VSIG10, V-set and immunoglobulin domain-containing protein 10 in Homo sapiens [Q8N0Z9]

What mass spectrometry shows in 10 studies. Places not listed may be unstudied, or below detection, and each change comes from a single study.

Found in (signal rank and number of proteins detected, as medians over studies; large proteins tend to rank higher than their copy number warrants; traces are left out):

EBC-1 cells	no. 2600 of 7100 (1 study)
cancer cell lines	no. 4400 of 6600 (1 study)
MCF7 cells	no. 5300 of 7800 (1 study)

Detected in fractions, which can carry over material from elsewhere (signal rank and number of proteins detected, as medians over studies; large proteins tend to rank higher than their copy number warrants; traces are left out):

IMR-90 cells, soluble fraction	no. 1400 of 7100 (1 study)

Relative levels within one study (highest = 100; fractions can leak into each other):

urinary tract cancer cells 100, pancreas cancer cell lines 93, pleura cancer cell lines 92, large intestine cancer cell lines 92, down to haematopoietic and lymphoid cancer cell lines 33
HCC1419 cells 100, MCF7 cells 78, T47D cells 77, BT-20 cells 64, down to HCC38 cells 51
Kasumi-10 cells 100, MHH-CALL-4 cells 86, Kasumi-2 cells 70, TMD5 cells 64, down to CCRF-SB cells 10

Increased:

human HFFF-TERT fibroblasts, cell-surface glycoprotein enrichment | vaccinia virus infection (18 h) vs mock | 1.8-fold (n=2)

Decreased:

proliferative early-passage human IMR90 lung fibroblasts | Inflachromene (5 days) vs untreated | quantified only in untreated (n=3)
human IMR90 lung fibroblasts | replicative senescent vs proliferative cells | 1.7-fold (n=4)
induced hepatocytes differentiated from human iPSCs in culture vs human induced pluripotent stem cells | induced hepatocytes vs iPSCs, both control | quantified only in iPSC control (n=5)
human PaTu-8902 pancreatic cancer cells | 5 uM brequinar (7 days) vs DMSO | 1.5-fold (n=3)